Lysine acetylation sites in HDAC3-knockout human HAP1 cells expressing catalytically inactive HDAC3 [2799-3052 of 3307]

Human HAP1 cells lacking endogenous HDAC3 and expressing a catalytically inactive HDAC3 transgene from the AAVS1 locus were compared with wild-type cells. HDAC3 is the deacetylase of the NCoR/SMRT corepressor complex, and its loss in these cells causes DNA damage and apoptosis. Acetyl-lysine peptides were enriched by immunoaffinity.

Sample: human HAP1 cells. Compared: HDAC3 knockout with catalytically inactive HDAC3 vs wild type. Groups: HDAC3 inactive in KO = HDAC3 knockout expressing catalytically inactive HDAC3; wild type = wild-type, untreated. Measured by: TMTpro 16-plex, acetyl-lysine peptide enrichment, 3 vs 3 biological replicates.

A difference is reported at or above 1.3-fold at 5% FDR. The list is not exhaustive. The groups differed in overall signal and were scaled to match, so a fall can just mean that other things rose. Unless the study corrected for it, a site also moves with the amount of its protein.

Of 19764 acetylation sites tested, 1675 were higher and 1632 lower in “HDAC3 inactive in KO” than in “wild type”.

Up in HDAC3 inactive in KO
* USP7 K595 – Ubiquitin carboxyl-terminal hydrolase 7 [Q93009]: 1.4x, 3/3 agree, q=0.03
* RPF2 K97 – Ribosome production factor 2 homolog [Q9H7B2]: 1.4x, 3/3 agree, q=0.04
* AURKA K14 – Aurora kinase A [O14965]: 1.4x, 3/3 agree, q=0.04
* SKIL K612 – Ski-like protein [P12757]: 1.4x, 3/3 agree, q=0.03
* ARPC1B K367 – Actin-related protein 2/3 complex subunit 1B [O15143]: 1.4x, 3/3 agree, q=0.02
* MED14 K188 – Mediator of RNA polymerase II transcription subunit 14 [O60244]: 1.4x, 3/3 agree, q=0.02
* TOP2A K614 – DNA topoisomerase 2-alpha [P11388]: 1.4x, 3/3 agree, q=0.03
* CANX K227 – Calnexin [P27824]: 1.4x, 3/3 agree, q=0.04
* HMGCL K48 – Hydroxymethylglutaryl-CoA lyase, mitochondrial [P35914]: 1.4x, 3/3 agree, q=0.04
* NOP58 K418 – Nucleolar protein 58 [Q9Y2X3]: 1.4x, 3/3 agree, q=0.03
* MTREX K43 – Exosome RNA helicase MTR4 [P42285]: 1.4x, 3/3 agree, q=0.03
* SNU13 K21 – NHP2-like protein 1 [P55769]: 1.4x, 3/3 agree, q=0.05
* DDX18 K411 – ATP-dependent RNA helicase DDX18 [Q9NVP1]: 1.4x, 3/3 agree, q=0.04
* ARID1A K1662 – AT-rich interactive domain-containing protein 1A [O14497]: 1.4x, 3/3 agree, q=0.05
* TOP2A K1286 – DNA topoisomerase 2-alpha [P11388]: 1.4x, 3/3 agree, q=0.05
* GNL3L K482 – Guanine nucleotide-binding protein-like 3-like protein [Q9NVN8]: 1.4x, 3/3 agree, q=0.04
* ZNF275 K319 – Zinc finger protein 275 [Q9NSD4]: 1.4x, 3/3 agree, q=0.03
* MAP1B K2091 – Microtubule-associated protein 1B [P46821]: 1.4x, 3/3 agree, q=0.04
* LRPPRC K1326 – Leucine-rich PPR motif-containing protein, mitochondrial [P42704]: 1.4x, 3/3 agree, q=0.03
* TOP2A K397 – DNA topoisomerase 2-alpha [P11388]: 1.4x, 3/3 agree, q=0.03
* NOC2L K245 – Nucleolar complex protein 2 homolog [Q9Y3T9]: 1.4x, 3/3 agree, q=0.02
* NSUN5 K249 – 28S rRNA (cytosine-C(5))-methyltransferase [Q96P11]: 1.4x, 3/3 agree, q=0.03
* WDR43 K491 – WD repeat-containing protein 43 [Q15061]: 1.4x, 3/3 agree, q=0.04
* ZMYM4 K761 – Zinc finger MYM-type protein 4 [Q5VZL5]: 1.4x, 3/3 agree, q=0.03
* ARID1B K1981 – AT-rich interactive domain-containing protein 1B [Q8NFD5]: 1.4x, 3/3 agree, q=0.03
* NOP58 K422 – Nucleolar protein 58 [Q9Y2X3]: 1.4x, 3/3 agree, q=0.02
* CDK11B K672 – Cyclin-dependent kinase 11B [P21127]: 1.4x, 3/3 agree, q=0.04
* EIF4ENIF1 K758 – Eukaryotic translation initiation factor 4E transporter [Q9NRA8]: 1.4x, 3/3 agree, q=0.02
* GLYR1 K227 – Cytokine-like nuclear factor N-PAC [Q49A26]: 1.4x, 3/3 agree, q=0.03
* SMN1 K45 – Survival motor neuron protein [Q16637]: 1.4x, 3/3 agree, q=0.04
* RBPMS K60 – RNA-binding protein with multiple splicing [Q93062]: 1.4x, 3/3 agree, q=0.02
* FLNC K2630 – Filamin-C [Q14315]: 1.4x, 3/3 agree, q=0.03
* ST13 K360 – Hsc70-interacting protein [P50502]: 1.4x, 3/3 agree, q=0.05
* NHP2 K111 – H/ACA ribonucleoprotein complex subunit 2 [Q9NX24]: 1.4x, 3/3 agree, q=0.03
* PPHLN1 K227 – Periphilin-1 [Q8NEY8]: 1.4x, 3/3 agree, q=0.04
* MYH10 K1655 – Myosin-10 [P35580]: 1.4x, 3/3 agree, q=0.04
* MGA K2092 – MAX gene-associated protein [Q8IWI9]: 1.4x, 3/3 agree, q=0.05
* KIF23 K398 – Kinesin-like protein KIF23 [Q02241]: 1.4x, 3/3 agree, q=0.02
* STX17 K299 – Syntaxin-17 [P56962]: 1.4x, 3/3 agree, q=0.04
* SMC3 K1105 – Structural maintenance of chromosomes protein 3 [Q9UQE7]: 1.4x, 3/3 agree, q=0.05
* CWC22 K505 – Pre-mRNA-splicing factor CWC22 homolog [Q9HCG8]: 1.4x, 3/3 agree, q=0.05
* SDAD1 K579 – Protein SDA1 homolog [Q9NVU7]: 1.4x, 3/3 agree, q=0.03
* LUZP1 K650 – Leucine zipper protein 1 [Q86V48]: 1.4x, 3/3 agree, q=0.02
* TOP2A K431 – DNA topoisomerase 2-alpha [P11388]: 1.4x, 3/3 agree, q=0.03
* RRP12 K1010 – RRP12-like protein [Q5JTH9]: 1.4x, 3/3 agree, q=0.04
* BPTF K1358 – Nucleosome-remodeling factor subunit BPTF [Q12830]: 1.4x, 3/3 agree, q=0.02
* STRBP K112 – Spermatid perinuclear RNA-binding protein [Q96SI9]: 1.4x, 3/3 agree, q=0.03
* HNRNPDL K216 – Heterogeneous nuclear ribonucleoprotein D-like [O14979]: 1.4x, 3/3 agree, q=0.04
* MYH10 K1619 – Myosin-10 [P35580]: 1.4x, 3/3 agree, q=0.03
* GTPBP4 K142 – GTP-binding protein 4 [Q9BZE4]: 1.4x, 3/3 agree, q=0.03
* LRPPRC K613 – Leucine-rich PPR motif-containing protein, mitochondrial [P42704]: 1.4x, 3/3 agree, q=0.04
* FNBP1 K378 – Formin-binding protein 1 [Q96RU3]: 1.4x, 3/3 agree, q=0.03
* CUL2 K238 – Cullin-2 [Q13617]: 1.4x, 3/3 agree, q=0.04
* RBM42 K409 – RNA-binding protein 42 [Q9BTD8]: 1.4x, 3/3 agree, q=0.03
* HNRNPM K698 – Heterogeneous nuclear ribonucleoprotein M [P52272]: 1.4x, 3/3 agree, q=0.05
* NOL7 K151 – U3 small nucleolar RNA-associated protein NOL7 [Q9UMY1]: 1.4x, 3/3 agree, q=0.05
* NFAT5 K623 – Nuclear factor of activated T-cells 5 [O94916]: 1.4x, 3/3 agree, q=0.03
* TOP2A K976 – DNA topoisomerase 2-alpha [P11388]: 1.4x, 3/3 agree, q=0.03
* KHDRBS3 K152 – KH domain-containing, RNA-binding, signal transduction-associated protein 3 [O75525]: 1.4x, 3/3 agree, q=0.04
* PUM1 K151 – Pumilio homolog 1 [Q14671]: 1.4x, 3/3 agree, q=0.04
* ENY2 K36 – Transcription and mRNA export factor ENY2 [Q9NPA8]: 1.4x, 3/3 agree, q=0.04
* UIMC1 K382 – BRCA1-A complex subunit RAP80 [Q96RL1]: 1.4x, 3/3 agree, q=0.04
* UTP15 K74 – U3 small nucleolar RNA-associated protein 15 homolog [Q8TED0]: 1.4x, 3/3 agree, q=0.03
* HSP90B1 K300 – Endoplasmin [P14625]: 1.4x, 3/3 agree, q=0.03
* U2AF1 K175 – Splicing factor U2AF 35 kDa subunit [Q01081]: 1.4x, 3/3 agree, q=0.04
* ZCCHC17 K56 – Zinc finger CCHC domain-containing protein 17 [Q9NP64]: 1.4x, 3/3 agree, q=0.03
* SMARCA4 K1024 – SWI/SNF-related matrix-associated actin-dependent regulator of chromatin subfamily A member 4 [P51532]: 1.4x, 3/3 agree, q=0.04
* ITGB1 K551 – Integrin beta-1 [P05556]: 1.4x, 3/3 agree, q=0.05
* CANX K61 – Calnexin [P27824]: 1.4x, 3/3 agree, q=0.03
* PPHLN1 K199 – Periphilin-1 [Q8NEY8]: 1.4x, 3/3 agree, q=0.03
* SKI K227 – Ski oncogene [P12755]: 1.4x, 3/3 agree, q=0.03
* ZC3H18 K766 – Zinc finger CCCH domain-containing protein 18 [Q86VM9]: 1.4x, 3/3 agree, q=0.04
* DKC1 K443 – H/ACA ribonucleoprotein complex subunit DKC1 [O60832]: 1.4x, 3/3 agree, q=0.05
* UTP20 K2071 – Small subunit processome component 20 homolog [O75691]: 1.4x, 3/3 agree, q=0.03
* BCORL1 K1125 – BCL-6 corepressor-like protein 1 [Q5H9F3]: 1.4x, 3/3 agree, q=0.03
* NOL11 K705 – Nucleolar protein 11 [Q9H8H0]: 1.4x, 3/3 agree, q=0.02
* SLTM K319 – SAFB-like transcription modulator [Q9NWH9]: 1.4x, 3/3 agree, q=0.03
* MCRS1 K123 – Microspherule protein 1 [Q96EZ8]: 1.4x, 3/3 agree, q=0.04
* HEATR1 K801 – HEAT repeat-containing protein 1 [Q9H583]: 1.4x, 3/3 agree, q=0.02
* HDGFL2 K560 – Hepatoma-derived growth factor-related protein 2 [Q7Z4V5]: 1.4x, 3/3 agree, q=0.04
* EIF3B K552 – Eukaryotic translation initiation factor 3 subunit B [P55884]: 1.4x, 3/3 agree, q=0.04
* FBL K131 – rRNA 2'-O-methyltransferase fibrillarin [P22087]: 1.4x, 3/3 agree, q=0.03
* NUP153 K677 – Nuclear pore complex protein Nup153 [P49790]: 1.4x, 3/3 agree, q=0.03
* HSP90AB1 K247 – Heat shock protein HSP 90-beta [P08238]: 1.4x, 3/3 agree, q=0.05
* KIF4A K593 – Chromosome-associated kinesin KIF4A [O95239]: 1.4x, 3/3 agree, q=0.03
* RIF1 K1744 – Telomere-associated protein RIF1 [Q5UIP0]: 1.4x, 3/3 agree, q=0.04
* ZC3H11A K654 – Zinc finger CCCH domain-containing protein 11A [O75152]: 1.4x, 3/3 agree, q=0.04
* MAP1B K1928 – Microtubule-associated protein 1B [P46821]: 1.4x, 3/3 agree, q=0.03
* TP53 K120 – Cellular tumor antigen p53 [P04637]: 1.4x, 3/3 agree, q=0.03
* VIRMA K1613 – Protein virilizer homolog [Q69YN4]: 1.4x, 3/3 agree, q=0.03
* RALY K179 – RNA-binding protein Raly [Q9UKM9]: 1.4x, 3/3 agree, q=0.03
* SMC5 K153 – Structural maintenance of chromosomes protein 5 [Q8IY18]: 1.4x, 3/3 agree, q=0.04
* PWP2 K43 – Periodic tryptophan protein 2 homolog [Q15269]: 1.4x, 3/3 agree, q=0.03
* SAFB K518 – Scaffold attachment factor B1 [Q15424]: 1.4x, 3/3 agree, q=0.04
* ZNF638 K695 – Zinc finger protein 638 [Q14966]: 1.4x, 3/3 agree, q=0.03
* ACIN1 K913 – Apoptotic chromatin condensation inducer in the nucleus [Q9UKV3]: 1.4x, 3/3 agree, q=0.03
* CNNM2 K297 – Metal transporter CNNM2 [Q9H8M5]: 1.4x, 3/3 agree, q=0.04
* KDM3B K300 – Lysine-specific demethylase 3B [Q7LBC6]: 1.4x, 3/3 agree, q=0.04
* YTHDC1 K72 – YTH domain-containing protein 1 [Q96MU7]: 1.4x, 3/3 agree, q=0.03
* TCF20 K1428 – Transcription factor 20 [Q9UGU0]: 1.4x, 3/3 agree, q=0.03
* TOP2A K519 – DNA topoisomerase 2-alpha [P11388]: 1.4x, 3/3 agree, q=0.04
* TIGD1 K582 – Tigger transposable element-derived protein 1 [Q96MW7]: 1.4x, 3/3 agree, q=0.03
* TOP2B K1486 – DNA topoisomerase 2-beta [Q02880]: 1.4x, 3/3 agree, q=0.03
* MYH10 K863 – Myosin-10 [P35580]: 1.4x, 3/3 agree, q=0.03
* ZC3HC1 K31 – Zinc finger C3HC-type protein 1 [Q86WB0]: 1.4x, 3/3 agree, q=0.03
* CORO1C K413 – Coronin-1C [Q9ULV4]: 1.4x, 3/3 agree, q=0.04
* NOP14 K757 – Nucleolar protein 14 [P78316]: 1.4x, 3/3 agree, q=0.04
* SURF6 K17 – Surfeit locus protein 6 [O75683]: 1.4x, 3/3 agree, q=0.03
* CWF19L2 K295 – CWF19-like protein 2 [Q2TBE0]: 1.4x, 3/3 agree, q=0.03
* CHAMP1 K116 – Chromosome alignment-maintaining phosphoprotein 1 [Q96JM3]: 1.4x, 3/3 agree, q=0.04
* NIPBL K1247 – Nipped-B-like protein [Q6KC79]: 1.4x, 3/3 agree, q=0.04
* PPIG K56 – Peptidyl-prolyl cis-trans isomerase G [Q13427]: 1.4x, 3/3 agree, q=0.03
* RBMS1 K207 – RNA-binding motif, single-stranded-interacting protein 1 [P29558]: 1.4x, 3/3 agree, q=0.05
* ARID1A K1938 – AT-rich interactive domain-containing protein 1A [O14497]: 1.4x, 3/3 agree, q=0.03
* TAF1B K440 – TATA box-binding protein-associated factor RNA polymerase I subunit B [Q53T94]: 1.4x, 3/3 agree, q=0.04
* GTPBP1 K466 – GTP-binding protein 1 [O00178]: 1.4x, 3/3 agree, q=0.03
* SCAF1 K1249 – Splicing factor, arginine/serine-rich 19 [Q9H7N4]: 1.3x, 3/3 agree, q=0.04
* PSMD4 K365 – 26S proteasome non-ATPase regulatory subunit 4 [P55036]: 1.3x, 3/3 agree, q=0.04
* ZNF280C K326 – Zinc finger protein 280C [Q8ND82]: 1.3x, 3/3 agree, q=0.03
* HSPH1 K655 – Heat shock protein 105 kDa [Q92598]: 1.3x, 3/3 agree, q=0.04
* HEXB K382 – Beta-hexosaminidase subunit beta [P07686]: 1.3x, 3/3 agree, q=0.03
* U2SURP K410 – U2 snRNP-associated SURP motif-containing protein [O15042]: 1.3x, 3/3 agree, q=0.03
* TXNDC5 K365 – Thioredoxin domain-containing protein 5 [Q8NBS9]: 1.3x, 3/3 agree, q=0.05
* KDM3B K1757 – Lysine-specific demethylase 3B [Q7LBC6]: 1.3x, 3/3 agree, q=0.05
* KMT2D K2468 – Histone-lysine N-methyltransferase 2D [O14686]: 1.3x, 3/3 agree, q=0.03
* TOP2A K418 – DNA topoisomerase 2-alpha [P11388]: 1.3x, 3/3 agree, q=0.04
* NOP16 K47 – Nucleolar protein 16 [Q9Y3C1]: 1.3x, 3/3 agree, q=0.03

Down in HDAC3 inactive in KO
* ASF1A K134 – Histone chaperone ASF1A [Q9Y294]: 1.4x, 3/3 agree, q=0.03
* SEC31A K460 – Protein transport protein Sec31A [O94979]: 1.4x, 3/3 agree, q=0.05
* EIF4G1 K593 – Eukaryotic translation initiation factor 4 gamma 1 [Q04637]: 1.4x, 3/3 agree, q=0.03
* RAD23B K60 – UV excision repair protein RAD23 homolog B [P54727]: 1.4x, 3/3 agree, q=0.04
* BTF3 K86 – Transcription factor BTF3 [P20290]: 1.4x, 3/3 agree, q=0.04
* COX5A K115 – Cytochrome c oxidase subunit 5A, mitochondrial [P20674]: 1.4x, 3/3 agree, q=0.03
* GDI2 K293 – Rab GDP dissociation inhibitor beta [P50395]: 1.4x, 3/3 agree, q=0.03
* MARS1 K375 – Methionine--tRNA ligase, cytoplasmic [P56192]: 1.4x, 3/3 agree, q=0.04
* CACYBP K207 – Calcyclin-binding protein [Q9HB71]: 1.4x, 3/3 agree, q=0.05
* LUC7L K125 – Putative RNA-binding protein Luc7-like 1 [Q9NQ29]: 1.4x, 3/3 agree, q=0.04
* UPF2 K488 – Regulator of nonsense transcripts 2 [Q9HAU5]: 1.4x, 3/3 agree, q=0.04
* MTHFD1 K866 – C-1-tetrahydrofolate synthase, cytoplasmic [P11586]: 1.4x, 3/3 agree, q=0.03
* ZW10 K44 – Centromere/kinetochore protein zw10 homolog [O43264]: 1.4x, 3/3 agree, q=0.04
* ANXA4 K253 – Annexin A4 [P09525]: 1.4x, 3/3 agree, q=0.03
* CCT7 K280 – T-complex protein 1 subunit eta [Q99832]: 1.4x, 3/3 agree, q=0.05
* ACLY K1080 – ATP-citrate synthase [P53396]: 1.4x, 3/3 agree, q=0.03
* PSME2 K154 – Proteasome activator complex subunit 2 [Q9UL46]: 1.4x, 3/3 agree, q=0.04
* RAB4A K36 – Ras-related protein Rab-4A [P20338]: 1.4x, 3/3 agree, q=0.02
* RPS11 K58 – Small ribosomal subunit protein uS17 [P62280]: 1.4x, 3/3 agree, q=0.05
* EIF3C K553 – Eukaryotic translation initiation factor 3 subunit C [Q99613]: 1.4x, 3/3 agree, q=0.04
* RPS28 K16 – Small ribosomal subunit protein eS28 [P62857]: 1.4x, 3/3 agree, q=0.04
* NNT K956 – NAD(P) transhydrogenase, mitochondrial [Q13423]: 1.4x, 3/3 agree, q=0.05
* MYG1 K84 – MYG1 exonuclease [Q9HB07]: 1.4x, 3/3 agree, q=0.04
* PIP4K2B K165 – Phosphatidylinositol 5-phosphate 4-kinase type-2 beta [P78356]: 1.4x, 3/3 agree, q=0.04
* CACYBP K33 – Calcyclin-binding protein [Q9HB71]: 1.4x, 3/3 agree, q=0.04
* HAT1 K325 – Histone acetyltransferase type B catalytic subunit [O14929]: 1.4x, 3/3 agree, q=0.04
* EIF3M K319 – Eukaryotic translation initiation factor 3 subunit M [Q7L2H7]: 1.4x, 3/3 agree, q=0.03
* THOP1 K628 – Thimet oligopeptidase [P52888]: 1.4x, 3/3 agree, q=0.03
* VBP1 K70 – Prefoldin subunit 3 [P61758]: 1.4x, 3/3 agree, q=0.03
* ANKFY1 K1136 – Rabankyrin-5 [Q9P2R3]: 1.4x, 3/3 agree, q=0.04
* SPTBN1 K1998 – Spectrin beta chain, non-erythrocytic 1 [Q01082]: 1.4x, 3/3 agree, q=0.03
* IDH3G K315 – Isocitrate dehydrogenase [NAD] subunit gamma, mitochondrial [P51553]: 1.4x, 3/3 agree, q=0.03
* LMNA K114 – Prelamin-A/C [P02545]: 1.4x, 3/3 agree, q=0.04
* CAD K747 – Multifunctional protein CAD [P27708]: 1.4x, 3/3 agree, q=0.03
* HEBP1 K64 – Heme-binding protein 1 [Q9NRV9]: 1.4x, 3/3 agree, q=0.03
* AAMDC K24 – Mth938 domain-containing protein [Q9H7C9]: 1.4x, 3/3 agree, q=0.03
* FKBP9 K441 – Peptidyl-prolyl cis-trans isomerase FKBP9 [O95302]: 1.4x, 3/3 agree, q=0.04
* RPS24 K122 – Small ribosomal subunit protein eS24 [P62847]: 1.4x, 3/3 agree, q=0.04
* NAP1L5 K107 – Nucleosome assembly protein 1-like 5 [Q96NT1]: 1.4x, 3/3 agree, q=0.03
* TUBA1C K336 – Tubulin alpha-1C chain [Q9BQE3]: 1.4x, 3/3 agree, q=0.05
* GEMIN5 K533 – Gem-associated protein 5 [Q8TEQ6]: 1.4x, 3/3 agree, q=0.02
* FARSB K92 – Phenylalanine--tRNA ligase beta subunit [Q9NSD9]: 1.4x, 3/3 agree, q=0.05
* SPTAN1 K864 – Spectrin alpha chain, non-erythrocytic 1 [Q13813]: 1.4x, 3/3 agree, q=0.03
* RPL23A K115 – Large ribosomal subunit protein uL23 [P62750]: 1.4x, 3/3 agree, q=0.05
* UBE2E3 K50 – Ubiquitin-conjugating enzyme E2 E3 [Q969T4]: 1.4x, 3/3 agree, q=0.04
* COPS7A K20 – COP9 signalosome complex subunit 7a [Q9UBW8]: 1.4x, 3/3 agree, q=0.04
* CSDE1 K452 – Cold shock domain-containing protein E1 [O75534]: 1.4x, 3/3 agree, q=0.03
* IRGQ K379 – Immunity-related GTPase family Q protein [Q8WZA9]: 1.4x, 3/3 agree, q=0.03
* RDX K327 – Radixin [P35241]: 1.4x, 3/3 agree, q=0.03
* PEG10 K311 – Retrotransposon-derived protein PEG10 [Q86TG7]: 1.4x, 3/3 agree, q=0.05
* PAICS K414 – Bifunctional phosphoribosylaminoimidazole carboxylase/phosphoribosylaminoimidazole succinocarboxamide synthetase [P22234]: 1.4x, 3/3 agree, q=0.04
* SPTAN1 K718 – Spectrin alpha chain, non-erythrocytic 1 [Q13813]: 1.4x, 3/3 agree, q=0.03
* MDH1 K118 – Malate dehydrogenase, cytoplasmic [P40925]: 1.3x, 3/3 agree, q=0.05
* ACAT1 K124 – Acetyl-CoA acetyltransferase, mitochondrial [P24752]: 1.3x, 3/3 agree, q=0.04
* RPS7 K147 – Small ribosomal subunit protein eS7 [P62081]: 1.3x, 3/3 agree, q=0.04
* RRM1 K424 – Ribonucleoside-diphosphate reductase large subunit [P23921]: 1.3x, 3/3 agree, q=0.03
* LSM2 K50 – U6 snRNA-associated Sm-like protein LSm2 [Q9Y333]: 1.3x, 3/3 agree, q=0.03
* PAFAH1B1 K53 – Platelet-activating factor acetylhydrolase IB subunit beta [P43034]: 1.3x, 3/3 agree, q=0.04
* MTHFD1 K848 – C-1-tetrahydrofolate synthase, cytoplasmic [P11586]: 1.3x, 3/3 agree, q=0.04
* PARK7 K182 – Parkinson disease protein 7 [Q99497]: 1.3x, 3/3 agree, q=0.03
* HK2 K866 – Hexokinase-2 [P52789]: 1.3x, 3/3 agree, q=0.04
* MANF K123 – Mesencephalic astrocyte-derived neurotrophic factor [P55145]: 1.3x, 3/3 agree, q=0.03
* GEMIN5 K1390 – Gem-associated protein 5 [Q8TEQ6]: 1.3x, 3/3 agree, q=0.03
* EIF3F K161 – Eukaryotic translation initiation factor 3 subunit F [O00303]: 1.3x, 3/3 agree, q=0.05
* IDE K308 – Insulin-degrading enzyme [P14735]: 1.3x, 3/3 agree, q=0.03
* GCN1 K167 – Stalled ribosome sensor GCN1 [Q92616]: 1.3x, 3/3 agree, q=0.02
* MTHFD1 K553 – C-1-tetrahydrofolate synthase, cytoplasmic [P11586]: 1.3x, 3/3 agree, q=0.03
* TFRC K665 – Transferrin receptor protein 1 [P02786]: 1.3x, 3/3 agree, q=0.03
* EEF2 K598 – Elongation factor 2 [P13639]: 1.3x, 3/3 agree, q=0.05
* CCT8 K37 – T-complex protein 1 subunit theta [P50990]: 1.3x, 3/3 agree, q=0.03
* ABCE1 K579 – ATP-binding cassette sub-family E member 1 [P61221]: 1.3x, 3/3 agree, q=0.02
* SPTAN1 K1588 – Spectrin alpha chain, non-erythrocytic 1 [Q13813]: 1.3x, 3/3 agree, q=0.04
* KPNA6 K134 – Importin subunit alpha-7 [O60684]: 1.3x, 3/3 agree, q=0.03
* PGD K309 – 6-phosphogluconate dehydrogenase, decarboxylating [P52209]: 1.3x, 3/3 agree, q=0.05
* AGPS K347 – Alkyldihydroxyacetonephosphate synthase, peroxisomal [O00116]: 1.3x, 3/3 agree, q=0.04
* EEF1A1 K41 – Elongation factor 1-alpha 1 [P68104]: 1.3x, 3/3 agree, q=0.05
* KIF5B K656 – Kinesin-1 heavy chain [P33176]: 1.3x, 3/3 agree, q=0.05
* RB1 K427 – Retinoblastoma-associated protein [P06400]: 1.3x, 3/3 agree, q=0.04
* PDLIM1 K246 – PDZ and LIM domain protein 1 [O00151]: 1.3x, 3/3 agree, q=0.04
* GDI2 K54 – Rab GDP dissociation inhibitor beta [P50395]: 1.3x, 3/3 agree, q=0.03
* VDAC1 K61 – Non-selective voltage-gated ion channel VDAC1 [P21796]: 1.3x, 3/3 agree, q=0.05
* GABPB1 K135 – GA-binding protein subunit beta-1 [Q06547]: 1.3x, 3/3 agree, q=0.04
* ACAT1 K190 – Acetyl-CoA acetyltransferase, mitochondrial [P24752]: 1.3x, 3/3 agree, q=0.04
* LIG1 K882 – DNA ligase 1 [P18858]: 1.3x, 3/3 agree, q=0.04
* WRNIP1 K633 – ATPase WRNIP1 [Q96S55]: 1.3x, 3/3 agree, q=0.04
* PSMA1 K61 – Proteasome subunit alpha type-1 [P25786]: 1.3x, 3/3 agree, q=0.04
* GOT1 K97 – Aspartate aminotransferase, cytoplasmic [P17174]: 1.3x, 3/3 agree, q=0.03
* RPS27A K11 – Ubiquitin-ribosomal protein eS31 fusion protein [P62979]: 1.3x, 3/3 agree, q=0.03
* OGA K157 – Protein O-GlcNAcase [O60502]: 1.3x, 3/3 agree, q=0.04
* EIF3M K324 – Eukaryotic translation initiation factor 3 subunit M [Q7L2H7]: 1.3x, 3/3 agree, q=0.03
* CTPS1 K309 – CTP synthase 1 [P17812]: 1.3x, 3/3 agree, q=0.05
* FKBP4 K213 – Peptidyl-prolyl cis-trans isomerase FKBP4 [Q02790]: 1.3x, 3/3 agree, q=0.04
* PAPSS1 K243 – Bifunctional 3'-phosphoadenosine 5'-phosphosulfate synthase 1 [O43252]: 1.3x, 3/3 agree, q=0.05
* TXLNG K275 – Gamma-taxilin [Q9NUQ3]: 1.3x, 3/3 agree, q=0.03
* SPTAN1 K1089 – Spectrin alpha chain, non-erythrocytic 1 [Q13813]: 1.3x, 3/3 agree, q=0.04
* EPRS1 K229 – Bifunctional glutamate/proline--tRNA ligase [P07814]: 1.3x, 3/3 agree, q=0.04
* HPRT1 K213 – Hypoxanthine-guanine phosphoribosyltransferase [P00492]: 1.3x, 3/3 agree, q=0.02
* IMPDH2 K238 – Inosine-5'-monophosphate dehydrogenase 2 [P12268]: 1.3x, 3/3 agree, q=0.05
* IMPDH2 K436 – Inosine-5'-monophosphate dehydrogenase 2 [P12268]: 1.3x, 3/3 agree, q=0.05
* LIMS2 K317 – LIM and senescent cell antigen-like-containing domain protein 2 [Q7Z4I7]: 1.3x, 3/3 agree, q=0.02
* QARS1 K187 – Glutamine--tRNA ligase [P47897]: 1.3x, 3/3 agree, q=0.04
* G3BP1 K353 – Ras GTPase-activating protein-binding protein 1 [Q13283]: 1.3x, 3/3 agree, q=0.05
* GDI2 K288 – Rab GDP dissociation inhibitor beta [P50395]: 1.3x, 3/3 agree, q=0.05
* PARK7 K93 – Parkinson disease protein 7 [Q99497]: 1.3x, 3/3 agree, q=0.04
* MTHFD1 K784 – C-1-tetrahydrofolate synthase, cytoplasmic [P11586]: 1.3x, 3/3 agree, q=0.04
* PPP5C K124 – Serine/threonine-protein phosphatase 5 [P53041]: 1.3x, 3/3 agree, q=0.03
* AIMP1 K121 – Aminoacyl tRNA synthase complex-interacting multifunctional protein 1 [Q12904]: 1.3x, 3/3 agree, q=0.03
* MTHFD1 K684 – C-1-tetrahydrofolate synthase, cytoplasmic [P11586]: 1.3x, 3/3 agree, q=0.05
* LBR K524 – Delta(14)-sterol reductase LBR [Q14739]: 1.3x, 3/3 agree, q=0.04
* CNN3 K147 – Calponin-3 [Q15417]: 1.3x, 3/3 agree, q=0.04
* ARF6 K7 – ADP-ribosylation factor 6 [P62330]: 1.3x, 3/3 agree, q=0.04
* CACYBP K176 – Calcyclin-binding protein [Q9HB71]: 1.3x, 3/3 agree, q=0.04
* DTX3L K253 – E3 ubiquitin-protein ligase DTX3L [Q8TDB6]: 1.3x, 3/3 agree, q=0.03
* TYMS K77 – Thymidylate synthase [P04818]: 1.3x, 3/3 agree, q=0.05
* CSE1L K840 – Exportin-2 [P55060]: 1.3x, 3/3 agree, q=0.03
* VPS35 K701 – Vacuolar protein sorting-associated protein 35 [Q96QK1]: 1.3x, 3/3 agree, q=0.03
* VPS26A K38 – Vacuolar protein sorting-associated protein 26A [O75436]: 1.3x, 3/3 agree, q=0.03
* GATAD2B K432 – Transcriptional repressor p66-beta [Q8WXI9]: 1.3x, 3/3 agree, q=0.03
* NUCB1 K421 – Nucleobindin-1 [Q02818]: 1.3x, 3/3 agree, q=0.04
* RPS2 K275 – Small ribosomal subunit protein uS5 [P15880]: 1.3x, 3/3 agree, q=0.04
* MAP2K1 K57 – Dual specificity mitogen-activated protein kinase kinase 1 [Q02750]: 1.3x, 3/3 agree, q=0.05
* VTA1 K71 – Vacuolar protein sorting-associated protein VTA1 homolog [Q9NP79]: 1.3x, 3/3 agree, q=0.04
* CACYBP K47 – Calcyclin-binding protein [Q9HB71]: 1.3x, 3/3 agree, q=0.03
* RPS19 K111 – Small ribosomal subunit protein eS19 [P39019]: 1.3x, 3/3 agree, q=0.04
* UBA2 K65 – SUMO-activating enzyme subunit 2 [Q9UBT2]: 1.3x, 3/3 agree, q=0.04
* ENO1 K89 – Alpha-enolase [P06733]: 1.3x, 3/3 agree, q=0.04
* ADK K358 – Adenosine kinase [P55263]: 1.3x, 3/3 agree, q=0.04